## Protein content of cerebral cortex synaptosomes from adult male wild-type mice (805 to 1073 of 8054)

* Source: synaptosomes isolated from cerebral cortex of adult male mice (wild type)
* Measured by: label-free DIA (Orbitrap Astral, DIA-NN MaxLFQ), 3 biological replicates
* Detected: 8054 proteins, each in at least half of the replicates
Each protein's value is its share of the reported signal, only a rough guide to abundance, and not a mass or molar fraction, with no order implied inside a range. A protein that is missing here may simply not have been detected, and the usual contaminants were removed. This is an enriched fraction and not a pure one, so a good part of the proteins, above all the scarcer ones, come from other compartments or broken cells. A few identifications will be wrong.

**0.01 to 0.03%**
Gene name,Usual location
Aars2,mitochondrion
Abhd12,endoplasmic reticulum and mitochondrion
Acat2,cytoplasm and cytosol
Acly,cytoplasm and cytosol
Acot9,mitochondrion
Acp1,cytoplasm
Actr3b,cytoplasm and cytoskeleton
Adap1,
Add3,cytoplasm and cytoskeleton
Adgrl1,cell membrane and cell projection
Adh5,cytoplasm
Agap2,cytoplasm and nucleus
Ak3,mitochondrion
Anp32a,nucleus and cytoplasm
Ap3b2,cytoplasmic vesicle and clathrin-coated vesicle membrane
Ap3d1,cytoplasm and Golgi
App,cell membrane and membrane
Arfgap1,cytoplasm and Golgi
Arl6ip5,endoplasmic reticulum and cell membrane
Arpc5,cytoplasm and cytoskeleton
Asah1,lysosome and secreted
Ass1,cytoplasm and cytosol
Atcay,cell projection and axon
Atp1b3,apical cell membrane and basolateral cell membrane
Atp6ap2,endoplasmic reticulum and lysosome
Atxn2l,membrane and cytoplasm
Bag6,cytoplasm and cytosol
Blmh,cytoplasm and cytoplasmic granule
Brinp1,cytoplasm
Btbd17,secreted
Cadm4,membrane
Cadps2,cytoplasmic vesicle membrane and synapse
Cask,nucleus and cytoplasm
Cd81,cell membrane and basolateral cell membrane
Cdc42bpb,cytoplasm and cell membrane
Cdh13,cell membrane and cytoplasm
Cdk5,nucleus and cytoplasm
Chchd6,mitochondrion
Clasp2,cytoplasm and cytoskeleton
Cltb,cytoplasmic vesicle membrane and membrane
Cmpk1,nucleus and cytoplasm
Cntfr,cell membrane
Cntn2,cell membrane
Cntnap1,membrane and cell junction
Coro1b,cytoplasm and cytoskeleton
Coro2b,cytoplasm and cytoskeleton
Cox7c,mitochondrion
Cpd,cell membrane
Cpe,cytoplasmic vesicle and secretory vesicle
Cpt2,mitochondrion
Cse1l,cytoplasm and nucleus
Csnk1g2,cytoplasm and cell cortex
Csnk2a1,nucleus
Csnk2b,nucleus
Ctnna1,cytoplasm and cytoskeleton
Cttn,cytoplasm and cytoskeleton
Cul1,
Cyb5r3,endoplasmic reticulum and mitochondrion
Dag1,secreted and extracellular space
Dars1,cytoplasm
Dbi,endoplasmic reticulum and Golgi
Dctn1,cytoplasm and cytoskeleton
Dctn2,cytoplasm and cytoskeleton
Dlg3,
Dnaja2,membrane
Dnajc11,mitochondrion
Dnajc16,endoplasmic reticulum
Dst,cytoplasm and cytoskeleton
Dusp3,nucleus and cytoplasm
Eea1,cytoplasm and early endosome membrane
Efr3b,cell membrane and cytoplasm
Eif4g3,
Enah,cytoplasm and cytoskeleton
Enoph1,cytoplasm and nucleus
Erc2,cytoplasm and synapse
Exoc4,midbody and midbody ring
Exog,mitochondrion
Fahd2a,mitochondrion
Fam174a,membrane
Farp1,cell membrane and synapse
Fbxo2,cytoplasm and microsome membrane
Fech,mitochondrion
Fmn2,cytoplasm and cytoskeleton
Fn3k,
Fry,cytoplasm and cytoskeleton
Fxyd6,cell membrane
Gabrb1,postsynaptic cell membrane and cell membrane
Gad1,
Ganab,endoplasmic reticulum and Golgi
Gja1,cell membrane and cell junction
Gnas,
Gng3,cell membrane
Gphn,postsynaptic cell membrane and cell membrane
Gprin1,cell membrane and cell projection
Gpx4,mitochondrion and cytoplasm
Grhpr,
Gria1,cell membrane and endoplasmic reticulum
Grin1,cell membrane and postsynaptic cell membrane
H2ac15,nucleus and chromosome
Hagh,mitochondrion and cytoplasm
Hccs,mitochondrion and membrane
Hmgb1,nucleus and cytoplasm
Hnrnpa2b1,nucleus and nucleoplasm
Hnrnpa3,nucleus
Hyou1,endoplasmic reticulum
Iars2,mitochondrion
Iba57,mitochondrion
Icam5,membrane
Idh1,cytoplasm and cytosol
Idi1,peroxisome
Iqsec1,cytoplasm and nucleus
Isoc2a,cytoplasm and nucleus
Itpka,cytoplasm and cytoskeleton
Itpr1,endoplasmic reticulum and cytoplasmic vesicle
Ivd,mitochondrion
Kcna1,cell membrane and cell projection
Kcna4,cell membrane and cell projection
Kiaa0513,
Kif5c,cytoplasm and cytoskeleton
Ktn1,endoplasmic reticulum
L1cam,cell membrane and cell projection
Lancl1,cytoplasm and cell membrane
Lin7b,cell membrane and basolateral cell membrane
Lmtk2,membrane
Lrp1,cell membrane and membrane
Lypla2,cytoplasm
Maoa,mitochondrion
Maob,mitochondrion
Map2k4,cytoplasm and nucleus
Map4,cytoplasm and cytoskeleton
Mapk3,cytoplasm and nucleus
Mcu,mitochondrion
Me1,cytoplasm
Me2,mitochondrion
Mink1,cytoplasm and postsynaptic density
Mpc1,mitochondrion
Mtatp6,mitochondrion
Mtx1,mitochondrion
Nars1,cytoplasm
Ncs1,Golgi and postsynaptic density
Ndrg1,cytoplasm and cytosol
Ndufa1,mitochondrion
Ndufa11,mitochondrion
Ndufa3,mitochondrion
Ndufa5,mitochondrion
Nlgn3,cell membrane and synapse
Nrcam,cell membrane and cell projection
Nrgn,cytoplasm and synapse
Nrxn1,
Nt5c,cytoplasm
Nudt3,cytoplasm and nucleus
Osbp,cytoplasm and cytosol
P2ry12,cell membrane
Pakap,apical cell membrane
Pals2,membrane
Pcx,
Pea15,cytoplasm
Pgm1,cytoplasm
Pgm2l1,cytoplasm and cytosol
Pip4k2a,cell membrane and nucleus
Pip4k2b,endoplasmic reticulum and cell membrane
Plpbp,
Pmpca,mitochondrion
Ppa1,cytoplasm
Ppa2,mitochondrion
Ppid,cytoplasm and nucleus
Ppm1a,nucleus and cytoplasm
Ppm1e,nucleus and cytoplasm
Ppme1,
Ppp1cb,cytoplasm and nucleus
Ppp1r7,nucleus
Ppt1,lysosome and secreted
Prdx4,cytoplasm and endoplasmic reticulum
Prkar1b,cell membrane
Prxl2a,cytoplasm and secreted
Psma2,cytoplasm and nucleus
Psmb1,cytoplasm and nucleus
Psmb2,cytoplasm and nucleus
Psmb3,cytoplasm and nucleus
Psmb4,cytoplasm and nucleus
Psmb5,cytoplasm and nucleus
Psmb6,cytoplasm and nucleus
Ptpa,cytoplasm and nucleus
Purb,nucleus
Rab39b,cell membrane and cytoplasmic vesicle membrane
Rab5b,cell membrane and early endosome membrane
Rab8b,cell membrane and cytoplasmic vesicle
Rack1,cell membrane and cytoplasm
Rell2,cell membrane
Rims1,cell membrane and synapse
Rnf214,
Rock2,cytoplasm and cell membrane
Rpl11,nucleus and nucleolus
Rpl12,cytoplasm
Rpl19,cytoplasm
Rpl23,cytoplasm
Rpl24,cytoplasm
Rpl27,cytoplasm and cytosol
Rpl28,cytoplasm
Rpl3,nucleus and nucleolus
Rpl31,cytoplasm
Rpl35a,cytoplasm
Rpl5,cytoplasm and nucleus
Rplp0,nucleus and cytoplasm
Rplp1,
Rpn1,endoplasmic reticulum
Rps14,cytoplasm and nucleus
Rps15a,cytoplasm and nucleus
Rps18,cytoplasm
Rps3a,cytoplasm and nucleus
Rps6,cytoplasm and nucleus
Rtn4r,cell membrane and membrane raft
S100a1,cytoplasm and sarcoplasmic reticulum
S100b,cytoplasm and nucleus
Sars1,cytoplasm and nucleus
Scn2a,cell membrane
Scn2b,cell membrane and cell projection
Sdk2,cell membrane and synapse
Sec22b,endoplasmic reticulum and Golgi
Sec61a2,endoplasmic reticulum
Septin4,cytoplasm and cell projection
Septin9,cytoplasm and cytoskeleton
Sgip1,membrane and clathrin-coated pit
Shank2,apical cell membrane and cytoplasm
Slc38a3,cell membrane and basolateral cell membrane
Slc6a17,cytoplasmic vesicle and secretory vesicle
Slk,cytoplasm
Snx1,endosome membrane and Golgi
Sptbn4,
Srp54,nucleus and cytoplasm
Srr,
St13,cytoplasm
Strn,cytoplasm and membrane
Stum,membrane
Stx12,endosome membrane and Golgi
Stxbp5l,cytoplasm and cell membrane
Sugt1,cytoplasm and nucleus
Synpr,cytoplasmic vesicle and secretory vesicle
Syt7,cell membrane and presynaptic cell membrane
Tcp1,cytoplasm and cytosol
Tecr,endoplasmic reticulum
Tln2,cytoplasm and cell junction
Tmed10,endoplasmic reticulum and Golgi
Tmem11,mitochondrion
Tmem65,cell membrane and mitochondrion
Tmod1,cytoplasm and cytoskeleton
Tmx4,nucleus and endoplasmic reticulum
Tollip,cytoplasm and endosome
Tomm40,mitochondrion
Tpp1,lysosome and melanosome
Tprg1l,cytoplasmic vesicle and secretory vesicle
Trappc3,Golgi and endoplasmic reticulum
Tspan13,membrane
Twf2,cytoplasm and cytoskeleton
Ube2m,
Ube4a,cytoplasm
Ugp2,cytoplasm
Unc13a,cytoplasm and cell membrane
Unc5c,cell membrane and cell surface
Vat1,cytoplasm and mitochondrion
Vat1l,
Vcan,secreted and extracellular space
Vps26b,cytoplasm and membrane
Vps29,cytoplasm and membrane
Wars1,cytoplasm
Wdr37,cytoplasm and nucleus
Wnk2,cytoplasm and cell membrane
Ykt6,cytoplasm and cytosol
Zer1,